Mus musculus Gabarapl2 (Gamma-aminobutyric acid receptor-associated protein-like 2)

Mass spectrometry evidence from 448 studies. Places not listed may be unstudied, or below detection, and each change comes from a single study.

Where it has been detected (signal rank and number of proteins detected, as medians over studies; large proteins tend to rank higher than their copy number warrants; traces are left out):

mast cells [no. 470 of 6600 (1 study)]
kidney tubules [no. 520 of 6100 (2 studies, 440 to 610)]
gonadal white adipocytes [no. 680 of 7600 (1 study)]
frontal cortex [no. 550 of 4200 (3 studies, 380 to 2700)]
blastocyst [no. 540 of 4200 (5 studies, 350 to 730)]
posterior presomitic mesoderm [no. 730 of 7400 (1 study)]
peripheral nerve [no. 500 of 2900 (1 study)]
hippocampal graft (Homo sapiens with Mus musculus) [no. 830 of 7600 (1 study)]
pancreatic cancer cells [no. 870 of 7100 (1 study)]
pancreatic cancer organoids [no. 740 of 5100 (1 study)]
midbrain [no. 770 of 5100 (1 study)]
cultured microglia [no. 940 of 7000 (1 study)]
brainstem [no. 800 of 5000 (2 studies, 730 to 860)]
morula [no. 580 of 2400 (4 studies, 370 to 930)]
E0771 cells [no. 910 of 6000 (1 study)]
cultured hippocampal neurons [no. 810 of 4400 (1 study)]
cerebellum [no. 910 of 4500 (10 studies, middle half 670 to 1000)]
GT1-7 cells [no. 820 of 3700 (1 study)]
NIH-3T3 cells [no. 1100 of 6800 (3 studies, 680 to 2100)]
subcutaneous adipose tissue [no. 1100 of 6200 (2 studies, 970 to 1200)]
dorsal root ganglion [no. 1200 of 7900 (3 studies, 1200 to 2400)]
hippocampal neurons [no. 1200 of 7300 (2 studies, 1100 to 1300)]
anterior presomitic mesoderm [no. 1200 of 7500 (1 study)]
visceral adipose tissue [no. 1200 of 6300 (2 studies, 1100 to 1200)]
somites [no. 1300 of 7500 (1 study)]
corpus callosum [no. 1100 of 5100 (2 studies, 680 to 1500)]
cortex [no. 1000 of 4200 (3 studies, 380 to 1500)]
striatum [no. 1100 of 4900 (10 studies, middle half 790 to 1200)]
CGR8 cells [no. 1200 of 6000 (1 study)]
natural killer cells [no. 1100 of 4600 (2 studies, 1000 to 1100)]
neuroblastoma tumor [no. 1500 of 8200 (2 studies, 1100 to 1800)]
round spermatids [no. 1300 of 6100 (2 studies, 1200 to 1400)]
sciatic nerve [no. 1400 of 6400 (5 studies, 630 to 1500)]
ventral tegmental area [no. 970 of 3200 (1 study)]
olfactory bulb [no. 1000 of 3600 (3 studies, 530 to 2400)]
prefrontal cortex [no. 1300 of 5600 (4 studies, 940 to 1700)]
brain [no. 1200 of 5000 (42 studies, middle half 1000 to 1400)]
aorta [no. 1300 of 4800 (1 study)]
hypothalamus [no. 1200 of 3900 (7 studies, 640 to 2100)]
MutuDC cells [no. 1500 of 6400 (1 study)]
spinal cord [no. 1100 of 3300 (5 studies, 740 to 1500)]
ovary [no. 1700 of 7900 (1 study)]
small cell lung cancer cells [no. 1500 of 5700 (1 study)]
primary neurons [no. 1900 of 9200 (1 study)]
thalamus [no. 1800 of 8800 (1 study)]
spinal cord stem cell cultures [no. 1400 of 4900 (1 study)]
hippocampus [no. 1300 of 4400 (39 studies, middle half 900 to 1800)]
reticulocytes [no. 910 of 2000 (1 study)]
8-cell embryo [no. 1300 of 3900 (2 studies, 1100 to 1500)]
bone marrow [no. 1600 of 6200 (3 studies, 710 to 3100)]
adipose tissue [no. 1700 of 6500 (1 study)]
nucleus accumbens [no. 1300 of 3400 (2 studies, 1000 to 1500)]
intestine [no. 1900 of 7800 (2 studies, 970 to 2800)]
bone marrow neutrophils [no. 1400 of 4200 (1 study)]
motor cortex [no. 990 of 2100 (1 study)]
femur [no. 1700 of 6200 (1 study)]
RAW264.7 cells (Mus musculus with Streptococcus suis) [no. 1200 of 2800 (1 study)]
embryonic cerebral cortex [no. 1700 of 6200 (2 studies, 1100 to 2300)]
cortical neurons [no. 1700 of 5800 (6 studies, 1100 to 2200)]
cerebral cortex [no. 1600 of 5000 (13 studies, middle half 1400 to 2200)]
pelvis [no. 1700 of 6100 (1 study)]
marginal zone B cells [no. 1600 of 4900 (1 study)]
splenic marginal zone B cells [no. 1600 of 4900 (1 study)]
paw skin [no. 1900 of 6900 (2 studies, 1800 to 2100)]
cortico-hippocampal neurons [no. 1400 of 3800 (1 study)]
forearm bone [no. 1900 of 6400 (1 study)]
KPK cells [no. 1400 of 3700 (1 study)]
brown adipose tissue [no. 1900 of 6100 (3 studies, 960 to 3400)]
BV-2 cells [no. 1900 of 6200 (3 studies, 1100 to 3500)]
hematopoietic progenitor cells [no. 2000 of 6600 (1 study)]
embryonic stem cells [no. 1800 of 5000 (21 studies, middle half 1000 to 2500)]
spleen B cells [no. 1900 of 5900 (2 studies, 1800 to 2000)]
bone marrow-derived macrophages [no. 2000 of 6300 (6 studies, 1600 to 3800)]
renal proximal tubule cells [no. 1200 of 2000 (1 study)]
spinal cord neural stem cells [no. 1900 of 5400 (1 study)]
Ba/F3 cells [no. 2000 of 5700 (1 study)]
cortical cultures (Mus musculus with Human alphaherpesvirus 1) [no. 1700 of 4100 (1 study)]
hippocampal CA pyramidal cell layer [no. 1600 of 3800 (1 study)]
inhibitory forebrain neurons [no. 1600 of 3800 (1 study)]
brain endothelial cells [no. 2200 of 7200 (1 study)]
medial forebrain bundle [no. 1000 of 1500 (1 study)]
lung adenocarcinoma cells [no. 2000 of 5500 (1 study)]
colon [no. 2400 of 8200 (4 studies, 1700 to 2800)]
small intestine [no. 2100 of 6000 (2 studies, 1500 to 2600)]
circle of Willis [no. 1700 of 4000 (1 study)]
Hoxb8 progenitor cells [no. 1900 of 4800 (1 study)]
pancreas [no. 2300 of 7400 (2 studies, 1600 to 3000)]
CD8+ T cells [no. 2200 of 6700 (11 studies, middle half 1500 to 3400)]
stomach [no. 2400 of 7700 (2 studies, 1400 to 3400)]
testis [no. 2100 of 5900 (7 studies, 1400 to 3200)]
lens fiber cells [no. 1300 of 2300 (1 study)]
peritoneal macrophages [no. 2300 of 6800 (1 study)]
cortical cultures [no. 1800 of 4200 (1 study)]
neocortex [no. 2100 of 5100 (1 study)]
pancreatic islets [no. 2200 of 5900 (5 studies, 1000 to 3500)]
KP-1 cells [no. 1800 of 3600 (1 study)]
liver sinusoidal endothelial cells [no. 2400 of 6500 (1 study)]
spleen [no. 2600 of 7500 (9 studies, middle half 1200 to 3000)]
calvaria [no. 2000 of 4600 (1 study)]
pluripotent stem cells [no. 2500 of 7000 (1 study)]
NSC-34 cells [no. 2400 of 6300 (1 study)]
dentate gyrus granule cell layer [no. 1900 of 3700 (1 study)]
immortalized macrophages [no. 2100 of 4900 (1 study)]
spinal cord macrophages [no. 2800 of 8400 (1 study)]
neural retina [no. 2400 of 6200 (2 studies, 2400 to 2500)]
Hepa 1-6 cells [no. 2400 of 6100 (2 studies, 2100 to 2700)]
pancreatic epithelial cells [no. 2300 of 5400 (1 study)]
forebrain [no. 2700 of 7600 (1 study)]
saliva [no. 1600 of 2700 (1 study)]
pulmonary artery smooth muscle cells [no. 1500 of 2200 (1 study)]
lung tumor [no. 2400 of 5500 (1 study)]
Hoxb8-derived macrophages [no. 2300 of 5100 (2 studies, 2100 to 2500)]
cytotoxic T cells [no. 2600 of 6600 (5 studies, 2100 to 2800)]
mixed forebrain culture [no. 1800 of 3300 (1 study)]
alveolar macrophages [no. 2000 of 4000 (1 study)]
blood myeloid cells [no. 2500 of 6000 (1 study)]
skeletal muscle [no. 2100 of 4200 (6 studies, 1200 to 3200)]
macrophages [no. 2400 of 5500 (2 studies)]
Purkinje cells [no. 1700 of 2600 (1 study)]
Th2 cells [no. 2800 of 7200 (2 studies, 2300 to 3300)]
embryonic fibroblasts [no. 2600 of 6400 (19 studies, middle half 2200 to 2800)]
γδT17 cells [no. 2600 of 6100 (1 study)]
splenic red pulp macrophages [no. 2700 of 6400 (1 study)]
lung neutrophils [no. 2100 of 4200 (1 study)]
immortalized bone marrow-derived macrophages [no. 2400 of 5100 (3 studies, 1400 to 3500)]
late 2-cell embryo [no. 2500 of 5200 (2 studies, 2400 to 2500)]
RAW264.7 cells [no. 2400 of 4900 (3 studies, 1500 to 3300)]
lineage-negative bone marrow cells [no. 2200 of 4000 (1 study)]
T cells [no. 2900 of 6800 (2 studies, 2500 to 3300)]
microglia [no. 2800 of 6300 (7 studies, 1200 to 3900)]
MEF cells [no. 2600 of 5100 (1 study)]
retinal progenitor cells [no. 2500 of 4700 (1 study)]
MIN6 cells [no. 3300 of 8300 (1 study)]
oocytes [no. 2200 of 3700 (1 study)]
spermatogonia [no. 3100 of 7300 (1 study)]
kidney glomerulus [no. 3400 of 8800 (1 study)]
thoracic aorta [no. 3300 of 7900 (1 study)]
ML-1 cells [no. 3100 of 7000 (1 study)]
B16-F10 cells [no. 3200 of 7400 (1 study)]
lung [no. 3100 of 6800 (10 studies, middle half 2000 to 4100)]
activated B cells [no. 3300 of 7800 (2 studies, 1800 to 4800)]
glomerular endothelial cells [no. 2400 of 4000 (1 study)]
retina [no. 2600 of 4600 (8 studies, middle half 2200 to 2900)]
muscle-tendon junction [no. 2300 of 3400 (1 study)]
kidney [no. 3200 of 6600 (12 studies, middle half 2700 to 3700)]
jejunum [no. 3400 of 7600 (2 studies, 3200 to 3600)]
bone marrow inflammatory monocytes [no. 3200 of 6700 (1 study)]
astrocytes [no. 3300 of 6800 (2 studies, 2700 to 3800)]
CD4+ T cells [no. 3300 of 7100 (6 studies, 1800 to 3600)]
naive CD8+ T cells [no. 2600 of 4300 (1 study)]
thymus [no. 3500 of 7900 (2 studies, 3400 to 3700)]
gastruloids [no. 2600 of 4400 (1 study)]
gastrocnemius muscle [no. 2800 of 4700 (2 studies, 2000 to 3500)]
T-cell blasts [no. 2600 of 4100 (1 study)]
Paneth cells (Mus musculus with Salmonella enterica) [no. 2800 of 4600 (1 study)]
IMG microglial cells [no. 3700 of 7700 (2 studies, 3600 to 3700)]
liver [no. 3500 of 6900 (24 studies, middle half 3100 to 4100)]
bone marrow pro/pre-B cells [no. 2700 of 4200 (1 study)]
skin fibroblasts [no. 3100 of 5400 (1 study)]
preosteoclasts [no. 3100 of 5600 (1 study)]
large intestine [no. 3600 of 7300 (1 study)]
hepatocytes [no. 3600 of 7100 (2 studies, 3200 to 4000)]
N9 microglia [no. 3400 of 6300 (1 study)]
peritoneal exudate cells [no. 3000 of 4700 (1 study)]
spermatocytes [no. 3600 of 7000 (1 study)]
B cells [no. 3600 of 6800 (2 studies, 2800 to 4300)]
lung fibroblasts [no. 3600 of 7100 (1 study)]
Paneth cells [no. 2900 of 4600 (1 study)]
bEnd.3 cells [no. 3200 of 5300 (2 studies, 2900 to 3400)]
C2C12 cells [no. 3400 of 6100 (2 studies, 3300 to 3400)]
heart [no. 3100 of 4900 (7 studies, 1900 to 4000)]
tenocytes [no. 3500 of 6200 (1 study)]
epididymal white adipose tissue [no. 3100 of 4800 (3 studies, 1800 to 3900)]
heart left ventricle [no. 2900 of 4200 (1 study)]
MII oocytes [no. 3200 of 5200 (2 studies, 2900 to 3600)]
colon epithelial cells [no. 3100 of 4700 (3 studies, 2500 to 4400)]
mIMCD3 cells [no. 3400 of 5500 (1 study)]
AML cells [no. 3500 of 5600 (1 study)]
hepatoma cells [no. 4400 of 8600 (1 study)]
right ventricle [no. 3300 of 4900 (1 study)]
peritoneal mast cells [no. 3300 of 4700 (1 study)]
left ventricle [no. 3400 of 5100 (2 studies, 3300 to 3500)]
cortical astrocytes [no. 3900 of 6500 (1 study)]
Th17 cells [no. 3800 of 6000 (1 study)]
BMA3.1A7 cells [no. 3700 of 5500 (1 study)]
cancer-associated fibroblasts [no. 3700 of 5500 (1 study)]
blood progenitor cells [no. 4700 of 8300 (1 study)]
right atrium [no. 3800 of 5500 (1 study)]
MH22a cells [no. 4300 of 6300 (1 study)]
cardiac outflow tract [no. 4300 of 6200 (1 study)]
gonadal adipose tissue [no. 4500 of 6400 (1 study)]
glomeruli [no. 6100 of 9700 (1 study)]

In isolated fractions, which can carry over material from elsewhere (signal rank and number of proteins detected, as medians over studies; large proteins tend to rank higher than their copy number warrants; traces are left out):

gonadal white adipocytes, culture medium [no. 550 of 6900 (1 study)]
cortical neuron neurites, neurites [no. 560 of 4500 (1 study)]
B16-F1 cells, extracellular vesicles [no. 370 of 1500 (1 study)]
B16-F1R2 cells, extracellular vesicles [no. 380 of 1500 (1 study)]
striatum, synaptic membranes [no. 470 of 2400 (1 study)]
brain microvessels, microvascular fragments [no. 940 of 9100 (1 study)]
B16-F10 cells, extracellular vesicles [no. 380 of 1400 (2 studies, 370 to 390)]
inferior colliculus, synaptosome-enriched P2 fraction [no. 790 of 4700 (1 study)]
stem cells, chromatin [no. 800 of 4300 (1 study)]
striatum, synaptosomes [no. 1100 of 7800 (1 study)]
cerebral cortex, synaptosomes [no. 1100 of 8100 (1 study)]
cerebral cortex, cytosol [no. 1100 of 8200 (1 study)]
hippocampus, cytosol [no. 1100 of 7800 (1 study)]
frontal cortex, synaptosomes [no. 710 of 3000 (1 study)]
mesothelial cells, cytosol [no. 1000 of 4200 (1 study)]
hippocampus, synaptosomes [no. 1300 of 5000 (3 studies, 710 to 1300)]
cortical neuron soma, soma [no. 1400 of 5800 (1 study)]
brain, synaptoneurosomes [no. 1200 of 4300 (1 study)]
mesothelial cells, membranes [no. 1800 of 6000 (1 study)]

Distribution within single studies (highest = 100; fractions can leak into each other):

blastocyst 100, morula 62, 8-cell embryo 33, 4-cell embryo 26, down to late 1-cell embryo 6
brain 100, kidney 36, liver 35
brain 100, small intestine 57, spleen 56, bone marrow 45, down to liver 19
dorsal spinal cord 100, dorsal root ganglion 58, sciatic nerve 48, paw skin 31
fractions of neural stem cells: cytosol 100, whole 56, nucleus 18
posterior presomitic mesoderm 100, anterior presomitic mesoderm 38, somites 33
fractions of 4T1 cells: motile vesicles 100, blebbisomes 84, small extracellular vesicles 48, large extracellular vesicles 13, down to 2800 g pellet 12

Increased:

splenic follicular B cells from mice, sorted and activated in culture with anti-IgM and IL-4 for 24 h; Myc knockout vs control: 2.2x (n=3)
primary B cells from mouse lymph nodes, activated in culture; LPS + IL-4 stimulation vs naive: 3x (n=3)
primary B cells from mouse lymph nodes; activated vs naive: 6.3x (n=3)
B cells purified from lymph nodes of adult C57BL/6 mice; anti-CD40 + IL-4 (40 h) vs naive: 2.3x (n=3)
B cells purified from lymph nodes of adult C57BL/6 mice; anti-IgM (40 h) vs naive: 3.1x (n=3)
B cells purified from lymph nodes of adult C57BL/6 mice; anti-IgM + anti-CD40 (40 h) vs naive: 3.1x (n=3)
B cells purified from lymph nodes of adult C57BL/6 mice; anti-IgM + anti-CD40 + IL-4 (40 h) vs naive: 3.4x (n=3)
B cells purified from lymph nodes of adult C57BL/6 mice; anti-IgM + IL-4 (40 h) vs naive: 2.6x (n=3)
membrane fraction of bone marrow cells from INR leukemic mice co-cultured with bone marrow endothelial cells; Compound 27 Elovl1 inhibitor (7 days) vs vehicle: 1.6x (n=3)
bone marrow-derived macrophages from mice; LPS (24 h) vs untreated, wild type: 2.1x (n=3)
CD8+ T cells from wild-type mice; CD3/CD28 stimulation for 48 h vs not stimulated, Foxk1 knockout: 4x (n=4)
EpCAM+ colonic epithelial cells sorted from distal colon of C57BL/6 mice; wild-type C. rodentium-attached cells (6 dpi) vs uninfected: 1.9x (n=3)
EpCAM+ colonic epithelial cells sorted from distal colon of C57BL/6 mice; CRM12 C. rodentium-attached cells (6 dpi) vs uninfected: 1.6x (n=3)
primary cortico-hippocampal neurons from Atg16l1flox:CAG-CreTmx mice cultured in vitro; Atg16l1 knockout (tamoxifen) vs wild type (ethanol): 2.5x (n=3)
cultured mouse cells with mutant ZNG1 vs cultured mouse cells with wild-type ZNG1; ZNG1 mutant vs wild type, both with Beng50: 2.1x (n=4)
46C mouse embryonic stem cells; 2i + LIF medium vs serum + LIF medium: 4.4x (n=2)
mouse Hepa1-6 hepatoma cells; 6-AN/Cys@ZIF-8 (24 h) vs untreated: 1.8x (n=4)
mouse oocytes and preimplantation embryos; late 2-cell embryo vs late 1-cell embryo: 2.5x (n=3)
livers of adult female mice after 24 h fasting; hepatocyte Tsc1 knockout vs wild type: 1.3x (n=4)
cytoplasmic fraction of livers from 3-month-old C57BL/6 mice; hepatocyte-specific Atg7 knockout vs control: 6.2x
cytoplasmic fraction of livers from 3-month-old C57BL/6 mice; hepatocyte Atg7 knockout with p62 S351A vs control: 4.8x
cytoplasmic fraction of livers from 3-month-old C57BL/6 mice; hepatocyte Atg7 knockout with p62 T352A vs control: 4.2x
quiescent primary lung fibroblasts from mice, grown to confluence in culture; 450 mOsm/l medium vs 350 mOsm/l control, both at 37 °C: 1.6x (n=2)
cultured primary mouse mast cells; IL-4 vs untreated: 1.7x (n=4)
cultured primary mouse mast cells; IgE and IL-4 vs untreated: 2.1x (n=4)
cultured primary mouse mast cells; IL-4 and IL-33 vs untreated: 2.2x (n=4)
cultured primary mouse mast cells; IgE, IL-4 and IL-33 vs untreated: 2.6x (n=4)
mouse embryonic fibroblast (MEF) cells; osmotic stress (sucrose 450 mosm/L, 24 h) vs control medium, both mock transfected: 4.1x (n=5)
mouse embryonic fibroblast (MEF) cells; osmotic stress (sucrose 450 mosm/L, 24 h) vs control medium, both Bpgm knockdown: 5.5x (n=5)
mouse oocytes and pre-implantation embryos, zona pellucida removed; morula vs 8-cell embryo: quantified only in Morula (n=2)
mouse oocytes and preimplantation embryos; morula vs 8-cell embryo: 1.8x (n=3)
pancreatic islets of female mice; beta-cell Vps41 knockout vs floxed control: 18x (n=3)
islets of Langerhans from young adult mice; beta-cell Atg7 knockout vs littermate control: 4.5x (n=3)
phagosomes isolated from RAW264.7 mouse macrophages; IFN-γ activation vs resting: 6.4x (n=3)
sorted blood reticulocytes of mice; Ube2h conditional knockout (Vav1-Cre) vs wild type: 1.3x (n=3)
sorted male germ cells from mouse testis; early pachytene vs zygotene spermatocytes: 3.3x (n=3)
in vitro polarised CD4+ T cells from spleen and lymph nodes of mice; HDAC1 knockout vs wild type, under classical Th2 polarisation: 1.5x (n=4)

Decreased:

single pre-implantation mouse embryos; FOXO inhibitor vs none, both under mTOR inhibitor for 5 days: 2.7x (n=4)
bone marrow-derived macrophages differentiated in vitro with M-CSF from C57BL/6J mice; LPS plus dexamethasone vs LPS alone (24 h): 2.2x (n=4)
CD8+ T cells from mouse spleen expanded ex vivo; CpG ODN 1668 vs vehicle control: 2x (n=5)
CD8 T cells from spleen of mice; Ant2 knockout vs wild type: quantified only in Wild type (n=5)
mouse embryonic fibroblasts and early iPSC colonies during reprogramming with Yamanaka factors; CYLD-deficient vs wild-type, day 4 of reprogramming: 2.2x (n=3)
mouse embryonic stem cells (E14TG2a) differentiated towards epiblast-like cells; 48 h of epiblast-like cell induction vs untreated: 3.4x (n=4)
mouse embryonic stem cells (E14TG2a) differentiated towards epiblast-like cells; 72 h of epiblast-like cell induction vs untreated: 2.9x (n=4)
mouse E14Tg2a embryonic stem cells; serum/LIF steady state vs 2iL ground state: 3.2x (n=3)
mouse E14Tg2a embryonic stem cells; epiblast-like stem cells (72 h) vs 2iL ground state: 4.5x (n=3)
mouse E14Tg2a embryonic stem cells; 2iL to serum/LIF for 3 days vs 2iL: 3.8x (n=3)
mouse E14Tg2a embryonic stem cells; 2iL to serum/LIF for 7 days vs 2iL: 3x (n=3); this study has 4 more such comparisons
J774.2 mouse macrophage cells; Mycobacterium tuberculosis infection (MOI 5, 24 h) vs uninfected: 1.5x (n=3)
mouse kidney medullary (KM) cells; ethanol vs untreated, in wild-type cells: quantified only in WT untreated (n=3)
liver of mice; advanced NASH (fibrotic) vs normal: 1.5x (n=8)
synaptic membrane fraction from striatum of mice; glutamatergic neuron-specific Fbxo7 knockout vs wild type: 1.8x (n=3)
murine T cells; hypoxia vs normoxia, wild type: 1.6x (n=4)

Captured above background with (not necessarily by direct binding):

co-immunoprecipitates from cultured mouse hippocampal neurons (DIV 20); alpha-adducin pull-down vs control IgG: quantified only in adducin bait (n=2)
anti-FLAG pull-downs from Atg7 knockout mouse embryonic fibroblasts; ATG7(1) pull-down vs empty vector pull-down: quantified only in ATG7(1) bait (n=3)
anti-HA pull-downs from immortalized mouse embryonic fibroblasts; LysoTag lysosome IP vs mock IP, wild-type VPS35: 11x (n=6)
anti-HA pull-downs from immortalized mouse embryonic fibroblasts; LysoTag lysosome IP vs mock IP, VPS35 D620N: 17x (n=6)
anti-HA pull-downs from homozygous VPS35 D620N knock-in mouse embryonic fibroblasts; LysoTag lysosome IP vs mock IP: 9.8x (n=6)
anti-HA lysosome immunoprecipitates from mouse Neuro-2a neuroblastoma cells; TMEM192-3xHA anti-HA LysoIP vs untagged background, cells without human APOE: 41x (n=3)
anti-HA lysosome immunoprecipitates from mouse Neuro-2a neuroblastoma cells; TMEM192-3xHA anti-HA LysoIP vs untagged background, cells expressing human APOE3: 49x (n=3)
anti-HA lysosome immunoprecipitates from mouse Neuro-2a neuroblastoma cells; TMEM192-3xHA anti-HA LysoIP vs untagged background, cells expressing human APOE4: 29x (n=3)

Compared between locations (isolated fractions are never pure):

extracellular vesicles from mouse 4T1 breast cancer cells; MoVes vs small EVs: 2.3x higher (n=3)
extracellular vesicles from mouse 4T1 breast cancer cells; MoVes vs large EVs: 6.3x higher (n=3)
Mus musculus; brain capillary fraction vs whole brain lysate: 18x lower (n=4)
Mus musculus; isolated brain endothelial cells vs full brain tissue: 9.1x lower (n=4)
Mus musculus; dorsal spinal cord vs dorsal root ganglia: 1.7x higher (n=6)
FACS-sorted cells from mouse embryonic stem cell-derived gastruloids; BFP-positive vs reporter-negative cells: 1.6x higher (n=3)
FACS-sorted cells from mouse embryonic stem cell-derived gastruloids; GFP-positive vs reporter-negative cells: 2.2x lower (n=3)
Mus musculus; kidney vs brain: 2.9x lower (n=2)
Mus musculus nuclear extract; kidney vs liver, ZT4: 2.2x higher (n=3)
Mus musculus; liver vs brain: 2.9x lower (n=2)
mouse neural stem cells; nucleus vs whole cell input: 3.2x lower (n=4)
mouse neural stem cells; nucleus vs cytosol: 5.7x lower (n=4)
Mus musculus; podocytes vs endothelial cells: quantified only in endothelial (n=5)

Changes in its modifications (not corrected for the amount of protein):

S10 phosphorylation (P60521): ULK1/ULK2 double knockout mouse embryonic fibroblasts; HBSS starvation (1 h) vs fed DMEM, in ULK1-re-expressing cells: 1.6x lower (n=5)